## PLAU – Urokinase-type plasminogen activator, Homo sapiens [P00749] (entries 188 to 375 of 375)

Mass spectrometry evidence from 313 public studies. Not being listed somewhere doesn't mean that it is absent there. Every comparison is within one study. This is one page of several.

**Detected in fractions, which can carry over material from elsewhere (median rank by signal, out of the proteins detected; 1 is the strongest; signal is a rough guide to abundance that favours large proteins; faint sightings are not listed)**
U251 cells, culture medium; #47 of 200 (1 study)
RPE-1 cells, culture medium; #75 of 410 (1 study)
MCF10A cells, extracellular vesicles; #170 of 2100 (1 study)
MIA PaCa-2 cells, cell surface; #150 of 1300 (1 study)
dental pulp stem cells, culture medium; #210 of 2300 (1 study)
hTERT-RPE1 cells, culture medium; #100 of 540 (1 study)
AsPC-1 cells, culture medium; #160 of 1300 (1 study)
myotubes, culture medium; #230 of 2500 (1 study)
MDA-MB-231 cells, extracellular vesicles; #210 of 1900 (3 studies, 93 to 480)
trophectoderm stem cells, extracellular vesicles; #250 of 2300 (1 study)
bronchial epithelial cells, mucus; #330 of 4000 (1 study)
stem cells from human exfoliated deciduous teeth, culture medium; #250 of 2100 (1 study)
nasal epithelial cells, mucus; #340 of 4000 (1 study)
colorectal cancer cell lines, culture medium; #350 of 4100 (1 study)
brain microvascular endothelial cells, culture medium; #230 of 1700 (1 study)
T24 cells, extracellular matrix; #170 of 880 (1 study)
ASC52telo cells, extracellular vesicles; #350 of 3700 (1 study)
HCT116 cells, culture medium; #290 of 2500 (1 study)
cancer-associated fibroblasts, culture medium; #390 of 4100 (1 study)
induced pluripotent stem cells, culture medium; #260 of 1600 (1 study)
mesenchymal stromal cells, extracellular vesicles; #320 of 2200 (1 study)
BxPC-3 cells, culture medium; #360 of 2600 (1 study)
WI-26 fibroblasts, culture medium; #340 of 2000 (1 study)
bone marrow mesenchymal stromal cells, culture medium; #330 of 1900 (1 study)
A549 cells, early endosomes (Homo sapiens with Influenza A virus); #670 of 7400 (1 study)
IMR-90 cells, lysosomes; #280 of 1300 (1 study)
PANC-1 cells, cell surface; #300 of 1400 (1 study)
HPDE cells, culture medium; #370 of 2000 (1 study)
lung cancer cell lines, culture medium; #540 of 4100 (1 study)
LN-308 cells, culture medium; #320 of 1100 (1 study)
Man-13 embryonic stem cells, culture medium; #500 of 2300 (1 study)
HFFF-TERT fibroblasts, cell surface; #450 of 1900 (2 studies, 350 to 550)
fibroblasts, organelles (Homo sapiens with Murine respirovirus); #850 of 6700 (1 study)
N/TERT keratinocytes, cell surface; #720 of 2800 (1 study)
A549 cells, late endosomes (Homo sapiens with Influenza A virus); #1200 of 7200 (1 study)
fibroblasts, organelles; #1200 of 6700 (1 study)

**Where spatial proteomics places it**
endoplasmic reticulum (UniProt gives secreted); MRC-5 cells, fibroblasts
plasma membrane; SGBS preadipocytes, A549 cells
cytoplasm (UniProt gives secreted); MRC-5 cells

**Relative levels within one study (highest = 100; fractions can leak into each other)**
thyroid cancer cells 100, pancreas cancer cell lines 58, upper aerodigestive tract cancer cell lines 41, urinary tract cancer cells 31, down to biliary tract cancer cell lines 6
BT-549 cells 100, HCC1954 cells 31, HCC1937 cells 27, HCC70 cells 16, down to LCC2 cells 10
SUM149PT cells 100, HCC1143 cells 28, HCC38 cells 20, BT-20 cells 16, down to T47D cells 9
BT-549 cells 100, MDA-MB-231 cells 98, HCC1937 cells 49, MDA-MB-468 cells 40, down to SUM185PE cells 27
SU.86.86 cells 100, KYSE-270 cells 27
fractions of trophectoderm stem cells: extracellular vesicles 100, nanovesicles 14, whole 11
RPE1 cells 100, U2OS cells 48, HCT116 cells 45, HEK293T cells 5
HLE cells 100, HLF cells 68, SNU-387 cells 29, PH5CH hepatocytes 6
Panc 10.05 cells 100, SW1990 cells 37, AsPC-1 cells 31, PANC-1 cells 29, down to MIA PaCa-2 cells 3
HLE cells 100, HLF cells 68, SNU-387 cells 29, PH5CH cells 6, down to PH5CM-LTb1 cells 4
NCI-H1975 cells culture medium 100, NCI-H23 cells culture medium 6, NCI-H1437 cells culture medium 1
ES-2 cells 100, JHOC-5 cells 29, SK-OV-3 cells 9
fractions of MDA-MB-231 cells: small extracellular vesicles 100, large extracellular vesicles 82, blebbisomes 56, motile vesicles 47

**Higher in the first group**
PR8 wild-type influenza A virus infection vs mock — human A549 cells — 3.4× (n=6)
NS1 G184R vs NS1 G184 virus (F103/M106 background) — human A549 cells — 2.2× (n=6)
NS1 G184R vs NS1 G184 virus (dsRNA-binding mutant, F103/M106 background) — human A549 cells — 2.9× (n=6)
triciribine (6 h) vs DMSO (6 h) — human ALL-SIL T-cell acute lymphoblastic leukemia cells — 2.3× (n=4)
term vs second trimester gestation — extracellular vesicles isolated from human amniotic fluid — 3.2× (n=6)
SARS-CoV infection vs mock, both vehicle-treated — primary normal human bronchial epithelial cells (NHBE) grown in culture — 1.6× (n=6)
SARS-CoV-2 infection vs mock, both vehicle-treated — primary normal human bronchial epithelial cells (NHBE) grown in culture — 2.3× (n=6)
3 µM Compound X (18 h) vs DMSO vehicle — primary human intrahepatic cholangiocytes grown in culture — 1.6× (n=3)
Torin plus ATR inhibitor vs Torin alone — cultured human cells (FamC set) — 1.4× (n=4)
differentiated glioma cells vs glioma stem-like cells — conditioned medium of patient-derived human glioblastoma cell lines MGG4, MGG6 and MGG8 — 55× (n=3)
auxin-induced UPF1 depletion (6 h) vs DMSO — human HCT116 cells with auxin-inducible degron-tagged UPF1 — 1.7× (n=4)
auxin-induced UPF1 depletion (18 h) vs DMSO — human HCT116 cells with auxin-inducible degron-tagged UPF1 — 1.6× (n=5)
auxin-induced UPF1 depletion (24 h) vs DMSO — human HCT116 cells with auxin-inducible degron-tagged UPF1 — 1.9× (n=4)
simvastatin (25 µM, 48 h) vs vehicle control — human HepG2 cells — 2.9× (n=3, technical repeats)
HCMV infection (48 h) vs mock, in wild-type cells — human HFF-1 foreskin fibroblasts — 6.5× (n=4)
HCMV infection (72 h) vs mock, in wild-type cells — human HFF-1 foreskin fibroblasts — 6.6× (n=4)
HCMV infection (48 h) vs mock, in ZAP knockout cells — human HFF-1 foreskin fibroblasts — 5× (n=4)
HCMV infection (72 h) vs mock, in ZAP knockout cells — human HFF-1 foreskin fibroblasts — 5.8× (n=4)
Torin2 (24 h) vs DMSO — human HMC3 microglial cells — 6.3× (n=3)
PHD2 and GSTP1 double knockout vs control — human HT29 colorectal cancer cells — 2.6× (n=3)
ionizing radiation-induced senescence vs proliferating cells — human hTERT RPE-1 retinal pigment epithelial cells — 1.6× (n=4)
10 h (G2) vs 0 h after release from palbociclib arrest — human hTERT-RPE-1 cells synchronised with palbociclib — 1.5× (n=2)
10 µM DUBTAC A1 (48 h) vs DMSO — human Huh7 cells — 2.2× (n=3)
10 mM FAC with copper vs untreated — human Huh7 hepatoma cells — 1.8× (n=4)
day 17 of differentiation vs day 0 — human induced pluripotent stem cells differentiated into keratinocytes in culture — 2.7× (n=5)
erdafitinib-resistant vs parental — human JMSU1 bladder cancer cells — 2.2× (n=3)
PUM2 siRNA vs non-targeting siRNA — human KGN granulosa tumor cells — 1.9× (n=3)
CL1-5 cell line vs CL1-0 cell line — membrane proteins from human lung adenocarcinoma cell lines — quantified only in CL1-5 (n=3)
doxycycline-induced expanded PABPN1 (Ala16) vs vehicle — cytosolic fraction of human MB135 myoblasts with inducible PABPN1 Ala16 — 1.8× (n=3)
NEDD4 siRNA knockdown vs control siRNA — human MDA-MB-231 breast cancer cells — 1.7× (n=3)
palbociclib (7 days) vs DMSO, in serum-containing medium — human MDA-MB-231 breast cancer cells — 2.1× (n=2)
palbociclib (7 days) vs DMSO, serum-free medium for the last 24 h — human MDA-MB-231 breast cancer cells — 1.3× (n=3)
palbociclib (7 days) vs DMSO — serum-free culture medium of human MDA-MB-231 breast cancer cells — 1.3× (n=3)
radioresistant vs parental (radiosensitive) — human MDA-MB-231 triple-negative breast cancer cells — 2.6× (n=3)
LPS (4 h) vs untreated — human monocyte-derived dendritic cells differentiated in culture from blood monocytes — 2.3× (n=5)
TGFb1 (20 ng/ml, 5 h) vs untreated, both with control siRNA — conditioned medium of immortalized Duchenne muscular dystrophy human myotubes — 4.6× (n=3)
TGFb1 (20 ng/ml, 5 h) vs untreated, both with SETDB1 knockdown — conditioned medium of immortalized Duchenne muscular dystrophy human myotubes — 4.1× (n=3)
TGF-beta (24 h) vs unstimulated — human NCI-H1975 lung carcinoma cells — 1.6× (n=3)
wheldone (1 µM, 24 h) vs DMSO — human OVCAR3 ovarian cancer cells — 2.9× (n=3)
PRLX-93936 (500 nM, 6 h) vs DMSO — human PANC-1 pancreatic cancer cells — 2.4× (n=2)
PRLX-93936 (500 nM, 10 h) vs DMSO — human PANC-1 pancreatic cancer cells — 3.6× (n=3)
500 nM brequinar (7 days) vs DMSO — human PaTu-8902 pancreatic cancer cells — 1.8× (n=3)
5 uM brequinar (7 days) vs DMSO — human PaTu-8902 pancreatic cancer cells — 1.8× (n=3)
PC3 prostate cancer cells vs benign RWPE-1 cells, both in MEM — human PC3 prostate cancer cells vs human RWPE-1 benign prostate epithelial cells — 2.5× (n=3)
late-stage vs early-stage model — bioprinted 3D vascularized placenta barrier tissue models made from primary human trophoblasts and stroma cells — 1.8× (n=3)
ZNF217 knockout vs wild type — human RC-K8 lymphoma cell clones — 2.2× (n=4)
12 h after enzymatic dissociation vs undissociated monolayer — human induced pluripotent stem cell-derived retinal pigment epithelium monolayers — 3.5× (n=3)
48 h after enzymatic dissociation vs undissociated monolayer — human induced pluripotent stem cell-derived retinal pigment epithelium monolayers — 4.1× (n=3)
palbociclib alone (enlarged) vs palbociclib plus Torin1 for 6 days — human RPE1 cells arrested in G1 with palbociclib — 2.9× (n=3)
enlarged cells vs contact-inhibited cells, both in palbociclib for 6 days — human RPE1 cells arrested in G1 with palbociclib — 4.1× (n=3)
10 µM TBBPA vs DMSO (8 days) — in vitro differentiated human SGBS adipocytes — 2.6× (n=4)
10 µM TCBPA vs DMSO (8 days) — in vitro differentiated human SGBS adipocytes — 4.4× (n=4)
3D culture vs 2D culture — human SK-HEP-1 hepatocellular carcinoma cells — 1.8× (n=4)
EPEC-0 infection (2 h) vs uninfected — human SNU-C5 colorectal cancer cells — 1.6× (n=2)
EPEC-1 infection (2 h) vs uninfected — human SNU-C5 colorectal cancer cells — 1.9× (n=2)
EPEC-2 infection (2 h) vs uninfected — human SNU-C5 colorectal cancer cells — 1.8× (n=2)
EPEC-1 TirAA infection (2 h) vs uninfected — human SNU-C5 colorectal cancer cells — 1.9× (n=2)
IFNγ priming vs no priming, both infected with EPEC-0 for 2 h — human SNU-C5 colorectal cancer cells — 1.4× (n=2)
hypoxia vs normoxia, both at pH 6.4 — human SW1222 colorectal cancer cells — 3.3× (n=3)
acidic pH 6.4 vs pH 7.4, both in hypoxia — human SW1222 colorectal cancer cells — 13× (n=3)
chloroquine vs untreated — small extracellular vesicles from human triple-negative breast cancer cells — 1.3× (n=3)
temozolomide for 3 days vs untreated — human U251 glioblastoma cells under continuous temozolomide treatment — 2.1× (n=5)
temozolomide for 6 days vs untreated — human U251 glioblastoma cells under continuous temozolomide treatment — 4.6× (n=5)
temozolomide for 10 days vs untreated — human U251 glioblastoma cells under continuous temozolomide treatment — 4.5× (n=5)
temozolomide for 13 days vs untreated — human U251 glioblastoma cells under continuous temozolomide treatment — 2.3× (n=5)
CPSF6 knockdown vs non-silencing control, both at 37 °C — human U-2 OS osteosarcoma cells — 1.5× (n=4)
CPSF6 knockdown vs non-silencing control, both at 39 °C — human U-2 OS osteosarcoma cells — 1.7× (n=4)
Bardoxolone vs DMSO — human U2OS cells — 1.5× (n=4)
GRASP55 knockout vs wild type — secreted proteins in culture medium of human WI-26 fibroblasts — 3× (n=4)

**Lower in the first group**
22Rv1 prostate cancer cells vs benign RWPE-1 cells, both in MEM — human 22Rv1 prostate cancer cells vs human RWPE-1 benign prostate epithelial cells — quantified only in RWPE-1 MEM (n=3)
gefitinib (24 h) vs untreated, both with BCL6 siRNA — human A431 epidermoid carcinoma cells — 1.3× (n=3)
A. baumannii outer membrane vesicles (100 μg/ml, 3 h) vs PBS — human A549 lung epithelial cells — 1.4× (n=5)
SARS-CoV-2 infection vs mock — primary human brain astrocytes cultured from healthy cortical tissue — 1.6× (n=3)
HIV-1 and SARS-CoV-2 co-infection vs mock — primary human brain astrocytes cultured from healthy cortical tissue — 1.6× (n=3)
CHIR99021 vs untreated — concentrated conditioned medium of human bone marrow-derived multipotent stromal cells cultured in serum-free medium — 1.8× (n=4)
CHIR99021 plus IFN-gamma vs untreated — concentrated conditioned medium of human bone marrow-derived multipotent stromal cells cultured in serum-free medium — 2.3× (n=4)
SARS-CoV-2 infection (24 h) vs mock — human Calu-3 cells — 4.8× (n=3)
ancestral SARS-CoV-2 (7 days) vs UV-inactivated ancestral virus — human Calu-3 lung adenocarcinoma cells — 1.4× (n=3)
STBD1 siRNA knockdown vs control siRNA — human clear cell renal cell carcinoma (ccRCC) cell line cells — 1.8× (n=3)
p62 knockdown vs control shRNA — cultured human cancer cells carrying mutant p53 R273H — 1.8× (n=2)
p53 and p62 double knockdown vs control shRNA — cultured human cancer cells carrying mutant p53 R273H — 1.8× (n=2)
STM METTL3 inhibitor vs DMSO — secreted proteins in conditioned medium of cultured human cells — 3.8× (n=4)
3D bioreactor vs 2D plate culture, supermeres — conditioned medium of human DiFi colorectal cancer cells — quantified only in Supermere 2D (n=3)
SBDS siRNA vs AllStars control siRNA, 2 days — human foreskin fibroblast line hFF — 1.7× (n=3)
SBDS siRNA vs AllStars control siRNA, 4 days — human foreskin fibroblast line hFF — 1.4× (n=3)
gefitinib-resistant HCC827/GR vs parental HCC827 — human HCC827 lung adenocarcinoma cells — 1.5× (n=3)
indisulam (24 h) vs DMSO — human HCT116 cells — 2.1× (n=6)
MVA infection (8 h) vs mock-infected — human HFFF-TERT telomerase-immortalised foreskin fibroblasts — 2.1× (n=2)
MVA infection (12 h) vs mock-infected — human HFFF-TERT telomerase-immortalised foreskin fibroblasts — 2.2× (n=2)
MVA infection (18 h) vs mock-infected — human HFFF-TERT telomerase-immortalised foreskin fibroblasts — 1.9× (n=2)
NCGC-6782 (1 µM, 24 h) vs DMSO — human HT-1080 cells — 1.9× (n=4)
DMAG-17 (3 days) vs untreated — proliferative early-passage human IMR90 lung fibroblasts — 4.6× (n=3)
iPSC 201B7 vs parental dermal fibroblasts — human induced pluripotent stem cells 201B7 vs human dermal fibroblasts HDF1388 in culture — 6.4× (n=3)
passage 0 vs day 17 of differentiation — human induced pluripotent stem cells differentiated into keratinocytes in culture — 1.7× (n=5)
differentiation day 1 (24 h) vs proliferating myoblasts (day -1) — immortalized human KM155C25 skeletal muscle satellite cells — 2.6× (n=3)
differentiation day 2 (48 h) vs proliferating myoblasts (day -1) — immortalized human KM155C25 skeletal muscle satellite cells — 3.8× (n=3)
differentiation day 3 (72 h) vs proliferating myoblasts (day -1) — immortalized human KM155C25 skeletal muscle satellite cells — 3.4× (n=3)
differentiation day 4 (96 h) vs proliferating myoblasts (day -1) — immortalized human KM155C25 skeletal muscle satellite cells — 3.3× (n=3)
LNCaP prostate cancer cells vs benign RWPE-1 cells, both in MEM — human LNCaP prostate cancer cells vs human RWPE-1 benign prostate epithelial cells — quantified only in RWPE-1 MEM (n=3)
A-83-01 vs no inhibitor, both with TGFb — human LX2 hepatic stellate cells — 2.3× (n=3)
25% cell-free amniotic fluid vs none, both with TGFb — human LX2 hepatic stellate cells — 2.1× (n=3)
100 nM crenolanib vs DMSO control — extracellular vesicles secreted by human MOLM-14 acute myeloid leukemia cells — 2.2× (n=3)
10 nM crenolanib plus 50 nM HPI-1 vs DMSO control — extracellular vesicles secreted by human MOLM-14 acute myeloid leukemia cells — 1.9× (n=3)
radioresistant OE33R vs parental radiosensitive OE33P — human OE33 oesophageal adenocarcinoma cells — 1.8× (n=4)
RMC-7977 (24 h) vs DMSO — human PANC-1 pancreatic cancer cells — 2.2× (n=3)
sotorasib (3 days) vs DMSO — human pancreatic ductal adenocarcinoma cells — 4.3× (n=3)
sotorasib (5 days) vs DMSO — human pancreatic ductal adenocarcinoma cells — 2.7× (n=3)
5 uM brequinar (24 h) vs DMSO — human PaTu-8988T pancreatic cancer cells — 1.3× (n=3)
STAU1 knockdown vs control — human RD embryonal rhabdomyosarcoma cells — 24× (n=3)
MZ1-resistant vs parental — human SUM159 breast cancer cells — 2× (n=4)
MVA infection (12 h) vs mock-infected (12 h) — PMA-differentiated human THP-1 macrophages — 2.3× (n=2)
MVA infection with cytosine arabinoside (12 h) vs mock-infected (12 h) — PMA-differentiated human THP-1 macrophages — 2.4× (n=2)
2% DMSO vs N2B27 medium without DMSO — human naive pluripotent stem cells differentiated in 2D culture toward trophectoderm — 1.6×
10 µM L41 (72 h) vs untreated — human U251 glioblastoma cells — 2.7× (n=3)
32 °C vs 37 °C in non-silencing control cells — human U-2 OS osteosarcoma cells — 1.6× (n=4)
32 °C vs 37 °C in CPSF6 knockdown cells — human U-2 OS osteosarcoma cells — 2.2× (n=4)
oscillatory shear stress vs static — human umbilical vein endothelial cells (HUVEC) cultured under flow or static conditions — 2.3× (n=4)
CKD stage 5 vs healthy controls — urine of adult people — 39× (n=6)
CKD stage 5 vs CKD stage 1 — urine of adult people — 38× (n=9)
recipients 4 weeks after transplantation vs donors before transplantation — urine of people in living kidney transplantation — 2.3× (n=23)
RAD23B siRNA vs non-targeting control siRNA, in replicatively senescent cells — human WI-38 fibroblasts replicatively senescent at population doubling level 68 — 1.4× (n=4)

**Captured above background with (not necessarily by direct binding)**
HA-calnexin pull-down vs HA tag alone, mock-infected — anti-HA pull-downs from human A549 cells constitutively expressing HA-tagged proteins — quantified only in CNX mock (n=4)
HA-SARS-CoV-2 ORF3 pull-down vs control pull-down — anti-HA pull-downs from human A549 cells expressing HA-tagged viral proteins — 4.1× (n=4)
HA-SARS-CoV-2 ORF8 pull-down vs control pull-down — anti-HA pull-downs from human A549 cells expressing HA-tagged viral proteins — 6.1× (n=4)
anti-PD-L1 proximity biotinylation pull-down vs IgG1 isotype control — streptavidin pull-downs of surface proximity-biotinylated proteins from human BLM melanoma cells — 3.1× (n=3)
StcE E447D pull-down vs unenriched lysate — StcE E447D mucin pull-downs from human Capan-2 pancreatic cancer cell lysate vs human Capan-2 pancreatic cancer cell lysate — 14× (n=3)
CD47 pull-down vs control vector — anti-HA pull-downs from human glioblastoma cells — 4.9× (n=3)
anti-AAK1 IP from wild-type vs AAK1 knockout cells — anti-AAK1 immunoprecipitates from human hTERT RPE1 cells — 5.1× (n=4)
Ac4GalNAz-labelled pull-down vs vehicle (DMSO) pull-down — streptavidin pull-downs of newly synthesized extracellular matrix proteins from human NCI-H358 lung carcinoma cell tumoroids — quantified only in tumoroid Ac4GalNAz (n=4)

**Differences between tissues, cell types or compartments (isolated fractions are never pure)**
late vs early endosomes, infected without amphotericin B — Homo sapiens A549 cells — 1.8× lower (n=3)
blood outgrowth endothelial cells vs umbilical vein endothelial cells, both untreated — Homo sapiens — 7.5× higher (n=3)
nuclear vs cytoplasmic fraction, mock-infected — Homo sapiens foreskin fibroblasts — quantified only in Nucleus mock (n=3)
HLE cells vs PH5CH hepatocytes — Homo sapiens — 16× higher (n=3)
MoVes vs small EVs — extracellular vesicles from human MDA-MB-231 breast cancer cells — 2× lower (n=3)
RKO cells vs iPSCs — Homo sapiens — 6.7× higher (n=3)
extracellular vesicles vs whole cell lysate — Homo sapiens trophectoderm stem cells — 10× higher (n=6)